## aspartate aminotransferase, cytoplasmic-like (XP_017291070.1) in Kryptolebias marmoratus

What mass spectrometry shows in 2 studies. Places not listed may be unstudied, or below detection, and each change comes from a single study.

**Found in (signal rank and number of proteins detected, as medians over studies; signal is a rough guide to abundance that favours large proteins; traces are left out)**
brain | no. 87 of 810 (1 study)
forebrain | no. 120 of 1200 (1 study)
liver | no. 180 of 800 (1 study)